# Proteins of human A549 lung epithelial cells, pooled across mock and adenovirus type 5 infection [1-280 of 5610]

A549 cells, a human lung adenocarcinoma line with alveolar epithelial features, were infected with wild-type human adenovirus serotype 5 and harvested at 16, 24 and 48 hours after infection, alongside mock-infected cells harvested at 24 hours. This list pools all of these whole-cell samples into one ranking of host proteins. Adenovirus early proteins, especially those from the E4 region, redirect the host proteome during infection by degrading or relocalizing cellular factors, so the pool mixes uninfected and progressively infected cell states.

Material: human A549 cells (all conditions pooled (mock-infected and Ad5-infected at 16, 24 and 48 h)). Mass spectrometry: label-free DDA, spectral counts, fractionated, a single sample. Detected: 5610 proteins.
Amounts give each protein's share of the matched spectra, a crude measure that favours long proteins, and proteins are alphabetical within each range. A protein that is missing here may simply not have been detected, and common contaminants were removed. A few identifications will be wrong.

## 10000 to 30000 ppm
{"Gene": "ACTB", "Accession": "P60709", "Description": "Actin, cytoplasmic 1"}
{"Gene": "PLEC", "Accession": "Q15149", "Description": "Plectin"}

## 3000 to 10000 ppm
{"Gene": "ACTN4", "Accession": "O43707", "Name": "Alpha-actinin-4"}
{"Gene": "AHNAK", "Accession": "Q09666", "Name": "Neuroblast differentiation-associated protein AHNAK"}
{"Gene": "ALDH1A1", "Accession": "P00352", "Name": "Aldehyde dehydrogenase 1A1"}
{"Gene": "ANXA2", "Accession": "P07355", "Name": "Annexin A2"}
{"Gene": "CLTC", "Accession": "Q00610", "Name": "Clathrin heavy chain 1"}
{"Gene": "DYNC1H1", "Accession": "Q14204", "Name": "Cytoplasmic dynein 1 heavy chain 1"}
{"Gene": "EEF1A1", "Accession": "P68104", "Name": "Elongation factor 1-alpha 1"}
{"Gene": "EEF2", "Accession": "P13639", "Name": "Elongation factor 2"}
{"Gene": "ENO1", "Accession": "P06733", "Name": "Alpha-enolase"}
{"Gene": "FLNA", "Accession": "P21333", "Name": "Filamin-A"}
{"Gene": "FLNB", "Accession": "O75369", "Name": "Filamin-B"}
{"Gene": "GAPDH", "Accession": "P04406", "Name": "Glyceraldehyde-3-phosphate dehydrogenase"}
{"Gene": "HNRNPA2B1", "Accession": "P22626", "Name": "Heterogeneous nuclear ribonucleoproteins A2/B1"}
{"Gene": "HSP90AB1", "Accession": "P08238", "Name": "Heat shock protein HSP 90-beta"}
{"Gene": "HSPD1", "Accession": "P10809", "Name": "60 kDa heat shock protein, mitochondrial"}
{"Gene": "KRT18", "Accession": "P05783", "Name": "Keratin, type I cytoskeletal 18"}
{"Gene": "KRT8", "Accession": "P05787", "Name": "Keratin, type II cytoskeletal 8"}
{"Gene": "MYH9", "Accession": "P35579", "Name": "Myosin-9"}
{"Gene": "PKM", "Accession": "P14618", "Name": "Pyruvate kinase PKM"}
{"Gene": "PRKDC", "Accession": "P78527", "Name": "DNA-dependent protein kinase catalytic subunit"}
{"Gene": "SPTAN1", "Accession": "Q13813", "Name": "Spectrin alpha chain, non-erythrocytic 1"}
{"Gene": "TKT", "Accession": "P29401", "Name": "Transketolase"}
{"Gene": "VIM", "Accession": "P08670", "Name": "Vimentin"}

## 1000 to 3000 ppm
{"Symbol": "ACLY", "Accession": "P53396", "Protein": "ATP-citrate synthase"}
{"Symbol": "ACTN1", "Accession": "P12814", "Protein": "Alpha-actinin-1"}
{"Symbol": "AHNAK2", "Accession": "Q8IVF2", "Protein": "Protein AHNAK2"}
{"Symbol": "AKR1B1", "Accession": "P15121", "Protein": "Aldo-keto reductase family 1 member B1"}
{"Symbol": "AKR1B10", "Accession": "O60218", "Protein": "Aldo-keto reductase family 1 member B10"}
{"Symbol": "AKR1C3", "Accession": "P42330", "Protein": "Aldo-keto reductase family 1 member C3"}
{"Symbol": "ALDOA", "Accession": "P04075", "Protein": "Fructose-bisphosphate aldolase A"}
{"Symbol": "ANXA1", "Accession": "P04083", "Protein": "Annexin A1"}
{"Symbol": "ATP2A2", "Accession": "P16615", "Protein": "Sarcoplasmic/endoplasmic reticulum calcium ATPase 2"}
{"Symbol": "ATP5F1A", "Accession": "P25705", "Protein": "ATP synthase F(1) complex subunit alpha, mitochondrial"}
{"Symbol": "ATP5F1B", "Accession": "P06576", "Protein": "ATP synthase F(1) complex subunit beta, mitochondrial"}
{"Symbol": "CAD", "Accession": "P27708", "Protein": "Multifunctional protein CAD"}
{"Symbol": "CAND1", "Accession": "Q86VP6", "Protein": "Cullin-associated NEDD8-dissociated protein 1"}
{"Symbol": "CCT2", "Accession": "P78371", "Protein": "T-complex protein 1 subunit beta"}
{"Symbol": "CCT4", "Accession": "P50991", "Protein": "T-complex protein 1 subunit delta"}
{"Symbol": "CCT5", "Accession": "P48643", "Protein": "T-complex protein 1 subunit epsilon"}
{"Symbol": "CCT6A", "Accession": "P40227", "Protein": "T-complex protein 1 subunit zeta"}
{"Symbol": "CCT7", "Accession": "Q99832", "Protein": "T-complex protein 1 subunit eta"}
{"Symbol": "CCT8", "Accession": "P50990", "Protein": "T-complex protein 1 subunit theta"}
{"Symbol": "CFL1", "Accession": "P23528", "Protein": "Cofilin-1"}
{"Symbol": "CSE1L", "Accession": "P55060", "Protein": "Exportin-2"}
{"Symbol": "DDX21", "Accession": "Q9NR30", "Protein": "Nucleolar RNA helicase 2"}
{"Symbol": "DDX5", "Accession": "P17844", "Protein": "Probable ATP-dependent RNA helicase DDX5"}
{"Symbol": "DHX9", "Accession": "Q08211", "Protein": "ATP-dependent RNA helicase A"}
{"Symbol": "EEF1G", "Accession": "P26641", "Protein": "Elongation factor 1-gamma"}
{"Symbol": "EIF3A", "Accession": "Q14152", "Protein": "Eukaryotic translation initiation factor 3 subunit A"}
{"Symbol": "EIF4A1", "Accession": "P60842", "Protein": "Eukaryotic initiation factor 4A-I"}
{"Symbol": "EIF5A", "Accession": "P63241", "Protein": "Eukaryotic translation initiation factor 5A-1"}
{"Symbol": "EPRS1", "Accession": "P07814", "Protein": "Bifunctional glutamate/proline--tRNA ligase"}
{"Symbol": "EZR", "Accession": "P15311", "Protein": "Ezrin"}
{"Symbol": "FASN", "Accession": "P49327", "Protein": "Fatty acid synthase"}
{"Symbol": "G6PD", "Accession": "P11413", "Protein": "Glucose-6-phosphate 1-dehydrogenase"}
{"Symbol": "GANAB", "Accession": "Q14697", "Protein": "Neutral alpha-glucosidase AB"}
{"Symbol": "GCN1", "Accession": "Q92616", "Protein": "Stalled ribosome sensor GCN1"}
{"Symbol": "GPI", "Accession": "P06744", "Protein": "Glucose-6-phosphate isomerase"}
{"Symbol": "H2AC18", "Accession": "Q6FI13", "Protein": "Histone H2A type 2-A"}
{"Symbol": "H2BC12", "Accession": "O60814", "Protein": "Histone H2B type 1-K"}
{"Symbol": "H4C1", "Accession": "P62805", "Protein": "Histone H4"}
{"Symbol": "HADHA", "Accession": "P40939", "Protein": "Trifunctional enzyme subunit alpha, mitochondrial"}
{"Symbol": "HEATR1", "Accession": "Q9H583", "Protein": "HEAT repeat-containing protein 1"}
{"Symbol": "HNRNPA1", "Accession": "P09651", "Protein": "Heterogeneous nuclear ribonucleoprotein A1"}
{"Symbol": "HNRNPH1", "Accession": "P31943", "Protein": "Heterogeneous nuclear ribonucleoprotein H"}
{"Symbol": "HNRNPK", "Accession": "P61978", "Protein": "Heterogeneous nuclear ribonucleoprotein K"}
{"Symbol": "HNRNPM", "Accession": "P52272", "Protein": "Heterogeneous nuclear ribonucleoprotein M"}
{"Symbol": "HNRNPU", "Accession": "Q00839", "Protein": "Heterogeneous nuclear ribonucleoprotein U"}
{"Symbol": "HSP90AA1", "Accession": "P07900", "Protein": "Heat shock protein HSP 90-alpha"}
{"Symbol": "HSP90B1", "Accession": "P14625", "Protein": "Endoplasmin"}
{"Symbol": "HSPA1B", "Accession": "P0DMV9", "Protein": "Heat shock 70 kDa protein 1B"}
{"Symbol": "HSPA4", "Accession": "P34932", "Protein": "Heat shock 70 kDa protein 4"}
{"Symbol": "HSPA5", "Accession": "P11021", "Protein": "Endoplasmic reticulum chaperone BiP"}
{"Symbol": "HSPA8", "Accession": "P11142", "Protein": "Heat shock cognate 71 kDa protein"}
{"Symbol": "HSPA9", "Accession": "P38646", "Protein": "Stress-70 protein, mitochondrial"}
{"Symbol": "IARS1", "Accession": "P41252", "Protein": "Isoleucine--tRNA ligase, cytoplasmic"}
{"Symbol": "IMMT", "Accession": "Q16891", "Protein": "MICOS complex subunit MIC60"}
{"Symbol": "IQGAP1", "Accession": "P46940", "Protein": "Ras GTPase-activating-like protein IQGAP1"}
{"Symbol": "KPNB1", "Accession": "Q14974", "Protein": "Importin subunit beta-1"}
{"Symbol": "KRT7", "Accession": "P08729", "Protein": "Keratin, type II cytoskeletal 7"}
{"Symbol": "KTN1", "Accession": "Q86UP2", "Protein": "Kinectin"}
{"Symbol": "LDHA", "Accession": "P00338", "Protein": "L-lactate dehydrogenase A chain"}
{"Symbol": "LDHB", "Accession": "P07195", "Protein": "L-lactate dehydrogenase B chain"}
{"Symbol": "LMNA", "Accession": "P02545", "Protein": "Prelamin-A/C"}
{"Symbol": "LMNB1", "Accession": "P20700", "Protein": "Lamin-B1"}
{"Symbol": "LRPPRC", "Accession": "P42704", "Protein": "Leucine-rich PPR motif-containing protein, mitochondrial"}
{"Symbol": "MAP1B", "Accession": "P46821", "Protein": "Microtubule-associated protein 1B"}
{"Symbol": "MATR3", "Accession": "P43243", "Protein": "Matrin-3"}
{"Symbol": "MCM2", "Accession": "P49736", "Protein": "DNA replication licensing factor MCM2"}
{"Symbol": "MDH2", "Accession": "P40926", "Protein": "Malate dehydrogenase, mitochondrial"}
{"Symbol": "MSN", "Accession": "P26038", "Protein": "Moesin"}
{"Symbol": "MTHFD1", "Accession": "P11586", "Protein": "C-1-tetrahydrofolate synthase, cytoplasmic"}
{"Symbol": "MYBBP1A", "Accession": "Q9BQG0", "Protein": "Myb-binding protein 1A"}
{"Symbol": "MYO1C", "Accession": "O00159", "Protein": "Unconventional myosin-Ic"}
{"Symbol": "MYOF", "Accession": "Q9NZM1", "Protein": "Myoferlin"}
{"Symbol": "NCL", "Accession": "P19338", "Protein": "Nucleolin"}
{"Symbol": "NONO", "Accession": "Q15233", "Protein": "Non-POU domain-containing octamer-binding protein"}
{"Symbol": "NPM1", "Accession": "P06748", "Protein": "Nucleophosmin"}
{"Symbol": "NUMA1", "Accession": "Q14980", "Protein": "Nuclear mitotic apparatus protein 1"}
{"Symbol": "P4HB", "Accession": "P07237", "Protein": "Protein disulfide-isomerase"}
{"Symbol": "PABPC1", "Accession": "P11940", "Protein": "Polyadenylate-binding protein 1"}
{"Symbol": "PDIA3", "Accession": "P30101", "Protein": "Protein disulfide-isomerase A3"}
{"Symbol": "PDIA4", "Accession": "P13667", "Protein": "Protein disulfide-isomerase A4"}
{"Symbol": "PFKP", "Accession": "Q01813", "Protein": "ATP-dependent 6-phosphofructokinase, platelet type"}
{"Symbol": "PFN1", "Accession": "P07737", "Protein": "Profilin-1"}
{"Symbol": "PGD", "Accession": "P52209", "Protein": "6-phosphogluconate dehydrogenase, decarboxylating"}
{"Symbol": "PGK1", "Accession": "P00558", "Protein": "Phosphoglycerate kinase 1"}
{"Symbol": "PHB1", "Accession": "P35232", "Protein": "Prohibitin 1"}
{"Symbol": "PRDX1", "Accession": "Q06830", "Protein": "Peroxiredoxin-1"}
{"Symbol": "PRPF8", "Accession": "Q6P2Q9", "Protein": "Pre-mRNA-processing-splicing factor 8"}
{"Symbol": "PSMD2", "Accession": "Q13200", "Protein": "26S proteasome non-ATPase regulatory subunit 2"}
{"Symbol": "PTBP1", "Accession": "P26599", "Protein": "Polypyrimidine tract-binding protein 1"}
{"Symbol": "RANBP2", "Accession": "P49792", "Protein": "E3 SUMO-protein ligase RanBP2"}
{"Symbol": "RPL3", "Accession": "P39023", "Protein": "Large ribosomal subunit protein uL3"}
{"Symbol": "RPL4", "Accession": "P36578", "Protein": "Large ribosomal subunit protein uL4"}
{"Symbol": "RPS3", "Accession": "P23396", "Protein": "Small ribosomal subunit protein uS3"}
{"Symbol": "RPS3A", "Accession": "P61247", "Protein": "Small ribosomal subunit protein eS1"}
{"Symbol": "RPS4X", "Accession": "P62701", "Protein": "Small ribosomal subunit protein eS4, X isoform"}
{"Symbol": "SF3B1", "Accession": "O75533", "Protein": "Splicing factor 3B subunit 1"}
{"Symbol": "SF3B3", "Accession": "Q15393", "Protein": "Splicing factor 3B subunit 3"}
{"Symbol": "SFPQ", "Accession": "P23246", "Protein": "Splicing factor, proline- and glutamine-rich"}
{"Symbol": "SLC25A5", "Accession": "P05141", "Protein": "ADP/ATP translocase 2"}
{"Symbol": "SLC3A2", "Accession": "P08195", "Protein": "Amino acid transporter heavy chain SLC3A2"}
{"Symbol": "SND1", "Accession": "Q7KZF4", "Protein": "Staphylococcal nuclease domain-containing protein 1"}
{"Symbol": "SNRNP200", "Accession": "O75643", "Protein": "U5 small nuclear ribonucleoprotein 200 kDa helicase"}
{"Symbol": "SPTBN1", "Accession": "Q01082", "Protein": "Spectrin beta chain, non-erythrocytic 1"}
{"Symbol": "STIP1", "Accession": "P31948", "Protein": "Stress-induced-phosphoprotein 1"}
{"Symbol": "SUPT16H", "Accession": "Q9Y5B9", "Protein": "FACT complex subunit SPT16"}
{"Symbol": "TCP1", "Accession": "P17987", "Protein": "T-complex protein 1 subunit alpha"}
{"Symbol": "TLN1", "Accession": "Q9Y490", "Protein": "Talin-1"}
{"Symbol": "TOP2A", "Accession": "P11388", "Protein": "DNA topoisomerase 2-alpha"}
{"Symbol": "TPI1", "Accession": "P60174", "Protein": "Triosephosphate isomerase"}
{"Symbol": "TPM2", "Accession": "P07951", "Protein": "Tropomyosin beta chain"}
{"Symbol": "TPR", "Accession": "P12270", "Protein": "Nucleoprotein TPR"}
{"Symbol": "TUBA1C", "Accession": "Q9BQE3", "Protein": "Tubulin alpha-1C chain"}
{"Symbol": "TUBB", "Accession": "P07437", "Protein": "Tubulin beta chain"}
{"Symbol": "TUFM", "Accession": "P49411", "Protein": "Elongation factor Tu, mitochondrial"}
{"Symbol": "TXNRD1", "Accession": "Q16881", "Protein": "Thioredoxin reductase 1, cytoplasmic"}
{"Symbol": "UBA1", "Accession": "P22314", "Protein": "Ubiquitin-like modifier-activating enzyme 1"}
{"Symbol": "UGDH", "Accession": "O60701", "Protein": "UDP-glucose 6-dehydrogenase"}
{"Symbol": "VCL", "Accession": "P18206", "Protein": "Vinculin"}
{"Symbol": "VCP", "Accession": "P55072", "Protein": "Transitional endoplasmic reticulum ATPase"}
{"Symbol": "VDAC1", "Accession": "P21796", "Protein": "Non-selective voltage-gated ion channel VDAC1"}
{"Symbol": "XRCC5", "Accession": "P13010", "Protein": "X-ray repair cross-complementing protein 5"}
{"Symbol": "XRCC6", "Accession": "P12956", "Protein": "X-ray repair cross-complementing protein 6"}
{"Symbol": "YWHAE", "Accession": "P62258", "Protein": "14-3-3 protein epsilon"}
{"Symbol": "YWHAZ", "Accession": "P63104", "Protein": "14-3-3 protein zeta/delta"}

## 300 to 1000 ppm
{"Gene name": "AARS1", "Protein id": "P49588", "Name": "Alanine--tRNA ligase, cytoplasmic"}
{"Gene name": "ABCC1", "Protein id": "P33527", "Name": "Multidrug resistance-associated protein 1"}
{"Gene name": "ACSL3", "Protein id": "O95573", "Name": "Fatty acid CoA ligase Acsl3"}
{"Gene name": "AKR1C1", "Protein id": "Q04828", "Name": "Aldo-keto reductase family 1 member C1"}
{"Gene name": "AKR1C2", "Protein id": "P52895", "Name": "Aldo-keto reductase family 1 member C2"}
{"Gene name": "ALDH3A1", "Protein id": "P30838", "Name": "Aldehyde dehydrogenase, dimeric NADP-preferring"}
{"Gene name": "ANXA5", "Protein id": "P08758", "Name": "Annexin A5"}
{"Gene name": "AP2B1", "Protein id": "P63010", "Name": "AP-2 complex subunit beta"}
{"Gene name": "ASPH", "Protein id": "Q12797", "Name": "Aspartyl/asparaginyl beta-hydroxylase"}
{"Gene name": "ATIC", "Protein id": "P31939", "Name": "Bifunctional purine biosynthesis protein ATIC"}
{"Gene name": "ATP1A1", "Protein id": "P05023", "Name": "Sodium/potassium-transporting ATPase subunit alpha-1"}
{"Gene name": "CALR", "Protein id": "P27797", "Name": "Calreticulin"}
{"Gene name": "CANX", "Protein id": "P27824", "Name": "Calnexin"}
{"Gene name": "CAP1", "Protein id": "Q01518", "Name": "Adenylyl cyclase-associated protein 1"}
{"Gene name": "CAVIN1", "Protein id": "Q6NZI2", "Name": "Caveolae-associated protein 1"}
{"Gene name": "CCT3", "Protein id": "P49368", "Name": "T-complex protein 1 subunit gamma"}
{"Gene name": "CHD4", "Protein id": "Q14839", "Name": "Chromodomain-helicase-DNA-binding protein 4"}
{"Gene name": "CKAP4", "Protein id": "Q07065", "Name": "Cytoskeleton-associated protein 4"}
{"Gene name": "CKAP5", "Protein id": "Q14008", "Name": "Cytoskeleton-associated protein 5"}
{"Gene name": "COPA", "Protein id": "P53621", "Name": "Coatomer subunit alpha"}
{"Gene name": "CS", "Protein id": "O75390", "Name": "Citrate synthase, mitochondrial"}
{"Gene name": "DARS1", "Protein id": "P14868", "Name": "Aspartate--tRNA ligase, cytoplasmic"}
{"Gene name": "DDB1", "Protein id": "Q16531", "Name": "DNA damage-binding protein 1"}
{"Gene name": "DDX1", "Protein id": "Q92499", "Name": "ATP-dependent RNA helicase DDX1"}
{"Gene name": "DDX17", "Protein id": "Q92841", "Name": "Probable ATP-dependent RNA helicase DDX17"}
{"Gene name": "DDX39B", "Protein id": "Q13838", "Name": "Spliceosome RNA helicase DDX39B"}
{"Gene name": "DDX3X", "Protein id": "O00571", "Name": "ATP-dependent RNA helicase DDX3X"}
{"Gene name": "DDX46", "Protein id": "Q7L014", "Name": "Probable ATP-dependent RNA helicase DDX46"}
{"Gene name": "DHX15", "Protein id": "O43143", "Name": "ATP-dependent RNA helicase DHX15"}
{"Gene name": "ECH1", "Protein id": "Q13011", "Name": "Delta(3,5)-Delta(2,4)-dienoyl-CoA isomerase, mitochondrial"}
{"Gene name": "EFTUD2", "Protein id": "Q15029", "Name": "116 kDa U5 small nuclear ribonucleoprotein component"}
{"Gene name": "EIF3B", "Protein id": "P55884", "Name": "Eukaryotic translation initiation factor 3 subunit B"}
{"Gene name": "EIF3C", "Protein id": "Q99613", "Name": "Eukaryotic translation initiation factor 3 subunit C"}
{"Gene name": "EIF4G1", "Protein id": "Q04637", "Name": "Eukaryotic translation initiation factor 4 gamma 1"}
{"Gene name": "FSCN1", "Protein id": "Q16658", "Name": "Fascin"}
{"Gene name": "GDI2", "Protein id": "P50395", "Name": "Rab GDP dissociation inhibitor beta"}
{"Gene name": "GLS", "Protein id": "O94925", "Name": "Glutaminase kidney isoform, mitochondrial"}
{"Gene name": "GLUD1", "Protein id": "P00367", "Name": "Glutamate dehydrogenase 1, mitochondrial"}
{"Gene name": "GMPS", "Protein id": "P49915", "Name": "GMP synthase [glutamine-hydrolyzing]"}
{"Gene name": "GOT2", "Protein id": "P00505", "Name": "Aspartate aminotransferase, mitochondrial"}
{"Gene name": "H1-3", "Protein id": "P16402", "Name": "Histone H1.3"}
{"Gene name": "H3C1", "Protein id": "P68431", "Name": "Histone H3.1"}
{"Gene name": "HADHB", "Protein id": "P55084", "Name": "Trifunctional enzyme subunit beta, mitochondrial"}
{"Gene name": "HNRNPA3", "Protein id": "P51991", "Name": "Heterogeneous nuclear ribonucleoprotein A3"}
{"Gene name": "HNRNPC", "Protein id": "P07910", "Name": "Heterogeneous nuclear ribonucleoproteins C1/C2"}
{"Gene name": "HNRNPD", "Protein id": "Q14103", "Name": "Heterogeneous nuclear ribonucleoprotein D0"}
{"Gene name": "HNRNPF", "Protein id": "P52597", "Name": "Heterogeneous nuclear ribonucleoprotein F"}
{"Gene name": "HNRNPL", "Protein id": "P14866", "Name": "Heterogeneous nuclear ribonucleoprotein L"}
{"Gene name": "HNRNPR", "Protein id": "O43390", "Name": "Heterogeneous nuclear ribonucleoprotein R"}
{"Gene name": "HNRNPUL1", "Protein id": "Q9BUJ2", "Name": "Heterogeneous nuclear ribonucleoprotein U-like protein 1"}
{"Gene name": "HSPH1", "Protein id": "Q92598", "Name": "Heat shock protein 105 kDa"}
{"Gene name": "HUWE1", "Protein id": "Q7Z6Z7", "Name": "E3 ubiquitin-protein ligase HUWE1"}
{"Gene name": "IARS2", "Protein id": "Q9NSE4", "Name": "Isoleucine--tRNA ligase, mitochondrial"}
{"Gene name": "ILF3", "Protein id": "Q12906", "Name": "Interleukin enhancer-binding factor 3"}
{"Gene name": "IPO4", "Protein id": "Q8TEX9", "Name": "Importin-4"}
{"Gene name": "IPO5", "Protein id": "O00410", "Name": "Importin-5"}
{"Gene name": "IPO7", "Protein id": "O95373", "Name": "Importin-7"}
{"Gene name": "ITGB1", "Protein id": "P05556", "Name": "Integrin beta-1"}
{"Gene name": "KIF5B", "Protein id": "P33176", "Name": "Kinesin-1 heavy chain"}
{"Gene name": "LARS1", "Protein id": "Q9P2J5", "Name": "Leucine--tRNA ligase, cytoplasmic"}
{"Gene name": "LMNB2", "Protein id": "Q03252", "Name": "Lamin-B2"}
{"Gene name": "LONP1", "Protein id": "P36776", "Name": "Lon protease homolog, mitochondrial"}
{"Gene name": "MACF1", "Protein id": "Q9UPN3", "Name": "Microtubule-actin cross-linking factor 1, isoforms 1/2/3/4/5"}
{"Gene name": "MAP4", "Protein id": "P27816", "Name": "Microtubule-associated protein 4"}
{"Gene name": "MCM3", "Protein id": "P25205", "Name": "DNA replication licensing factor MCM3"}
{"Gene name": "MCM4", "Protein id": "P33991", "Name": "DNA replication licensing factor MCM4"}
{"Gene name": "MCM5", "Protein id": "P33992", "Name": "DNA replication licensing factor MCM5"}
{"Gene name": "MCM6", "Protein id": "Q14566", "Name": "DNA replication licensing factor MCM6"}
{"Gene name": "MCM7", "Protein id": "P33993", "Name": "DNA replication licensing factor MCM7"}
{"Gene name": "MKI67", "Protein id": "P46013", "Name": "Proliferation marker protein Ki-67"}
{"Gene name": "MYH10", "Protein id": "P35580", "Name": "Myosin-10"}
{"Gene name": "MYO1B", "Protein id": "O43795", "Name": "Unconventional myosin-Ib"}
{"Gene name": "NAT10", "Protein id": "Q9H0A0", "Name": "RNA cytidine acetyltransferase"}
{"Gene name": "NME1", "Protein id": "P15531", "Name": "Nucleoside diphosphate kinase A"}
{"Gene name": "NOP56", "Protein id": "O00567", "Name": "Nucleolar protein 56"}
{"Gene name": "NQO1", "Protein id": "P15559", "Name": "NAD(P)H dehydrogenase [quinone] 1"}
{"Gene name": "NUP205", "Protein id": "Q92621", "Name": "Nuclear pore complex protein Nup205"}
{"Gene name": "PA2G4", "Protein id": "Q9UQ80", "Name": "Proliferation-associated protein 2G4"}
{"Gene name": "PARP1", "Protein id": "P09874", "Name": "Poly [ADP-ribose] polymerase 1"}
{"Gene name": "PDCD11", "Protein id": "Q14690", "Name": "Protein RRP5 homolog"}
{"Gene name": "PDCD6IP", "Protein id": "Q8WUM4", "Name": "Programmed cell death 6-interacting protein"}
{"Gene name": "PDIA6", "Protein id": "Q15084", "Name": "Protein disulfide-isomerase A6"}
{"Gene name": "PGAM1", "Protein id": "P18669", "Name": "Phosphoglycerate mutase 1"}
{"Gene name": "PHB2", "Protein id": "Q99623", "Name": "Prohibitin-2"}
{"Gene name": "PLS3", "Protein id": "P13797", "Name": "Plastin-3"}
{"Gene name": "PPIA", "Protein id": "P62937", "Name": "Peptidyl-prolyl cis-trans isomerase A"}
{"Gene name": "PPIB", "Protein id": "P23284", "Name": "Peptidyl-prolyl cis-trans isomerase B"}
{"Gene name": "PPP2R1A", "Protein id": "P30153", "Name": "Serine/threonine-protein phosphatase 2A 65 kDa regulatory subunit A alpha isoform"}
{"Gene name": "PRMT1", "Protein id": "Q99873", "Name": "Protein arginine N-methyltransferase 1"}
{"Gene name": "PSMD1", "Protein id": "Q99460", "Name": "26S proteasome non-ATPase regulatory subunit 1"}
{"Gene name": "PYGB", "Protein id": "P11216", "Name": "Glycogen phosphorylase, brain form"}
{"Gene name": "QARS1", "Protein id": "P47897", "Name": "Glutamine--tRNA ligase"}
{"Gene name": "RACK1", "Protein id": "P63244", "Name": "Small ribosomal subunit protein RACK1"}
{"Gene name": "RARS1", "Protein id": "P54136", "Name": "Arginine--tRNA ligase, cytoplasmic"}
{"Gene name": "RBMX", "Protein id": "P38159", "Name": "RNA-binding motif protein, X chromosome"}
{"Gene name": "RECQL", "Protein id": "P46063", "Name": "ATP-dependent DNA helicase Q1"}
{"Gene name": "RNF213", "Protein id": "Q63HN8", "Name": "E3 ubiquitin-protein ligase RNF213"}
{"Gene name": "RPL10", "Protein id": "P27635", "Name": "Large ribosomal subunit protein uL16"}
{"Gene name": "RPL5", "Protein id": "P46777", "Name": "Large ribosomal subunit protein uL18"}
{"Gene name": "RPL6", "Protein id": "Q02878", "Name": "Large ribosomal subunit protein eL6"}
{"Gene name": "RPL7", "Protein id": "P18124", "Name": "Large ribosomal subunit protein uL30"}
{"Gene name": "RPL7A", "Protein id": "P62424", "Name": "Large ribosomal subunit protein eL8"}
{"Gene name": "RPL8", "Protein id": "P62917", "Name": "Large ribosomal subunit protein uL2"}
{"Gene name": "RPLP0", "Protein id": "P05388", "Name": "Large ribosomal subunit protein uL10"}
{"Gene name": "RPN1", "Protein id": "P04843", "Name": "Dolichyl-diphosphooligosaccharide--protein glycosyltransferase subunit 1"}
{"Gene name": "RPS2", "Protein id": "P15880", "Name": "Small ribosomal subunit protein uS5"}
{"Gene name": "RPS5", "Protein id": "P46782", "Name": "Small ribosomal subunit protein uS7"}
{"Gene name": "RPS7", "Protein id": "P62081", "Name": "Small ribosomal subunit protein eS7"}
{"Gene name": "RPSA", "Protein id": "P08865", "Name": "Small ribosomal subunit protein uS2"}
{"Gene name": "RRBP1", "Protein id": "Q9P2E9", "Name": "Ribosome-binding protein 1"}
{"Gene name": "RRP12", "Protein id": "Q5JTH9", "Name": "RRP12-like protein"}
{"Gene name": "RSL1D1", "Protein id": "O76021", "Name": "Ribosomal L1 domain-containing protein 1"}
{"Gene name": "SEPTIN9", "Protein id": "Q9UHD8", "Name": "Septin-9"}
{"Gene name": "SHMT2", "Protein id": "P34897", "Name": "Serine hydroxymethyltransferase, mitochondrial"}
{"Gene name": "SMARCA5", "Protein id": "O60264", "Name": "SWI/SNF-related matrix-associated actin-dependent regulator of chromatin subfamily A member 5"}
{"Gene name": "SMC1A", "Protein id": "Q14683", "Name": "Structural maintenance of chromosomes protein 1A"}
{"Gene name": "SSB", "Protein id": "P05455", "Name": "Lupus La protein"}
{"Gene name": "SSRP1", "Protein id": "Q08945", "Name": "FACT complex subunit SSRP1"}
{"Gene name": "TAGLN2", "Protein id": "P37802", "Name": "Transgelin-2"}
{"Gene name": "TALDO1", "Protein id": "P37837", "Name": "Transaldolase"}
{"Gene name": "TJP1", "Protein id": "Q07157", "Name": "Tight junction protein 1"}
{"Gene name": "TMPO", "Protein id": "P42166", "Name": "Lamina-associated polypeptide 2, isoform alpha"}
{"Gene name": "TRAP1", "Protein id": "Q12931", "Name": "Heat shock protein 75 kDa, mitochondrial"}
{"Gene name": "TRIM28", "Protein id": "Q13263", "Name": "Transcription intermediary factor 1-beta"}
{"Gene name": "UBR4", "Protein id": "Q5T4S7", "Name": "E3 ubiquitin-protein ligase UBR4"}
{"Gene name": "UGGT1", "Protein id": "Q9NYU2", "Name": "UDP-glucose:glycoprotein glucosyltransferase 1"}
{"Gene name": "UTP20", "Protein id": "O75691", "Name": "Small subunit processome component 20 homolog"}
{"Gene name": "VPS35", "Protein id": "Q96QK1", "Name": "Vacuolar protein sorting-associated protein 35"}
{"Gene name": "XPO1", "Protein id": "O14980", "Name": "Exportin-1"}
{"Gene name": "XRN2", "Protein id": "Q9H0D6", "Name": "5'-3' exoribonuclease 2"}
{"Gene name": "YWHAQ", "Protein id": "P27348", "Name": "14-3-3 protein theta"}

The top is dominated by cytoskeletal scaffolds (plectin, AHNAK, filamins, actin, alpha-actinin-4), glycolytic enzymes and chaperones, as expected for a cultured epithelial line. ALDH1A1, transketolase and glucose-6-phosphate dehydrogenase rank unusually high, in keeping with the strong antioxidant and detoxification enzyme expression typical of A549 cells. Counting spectra favours very large proteins, which partly explains why plectin, AHNAK and DNA-PKcs appear so near the top.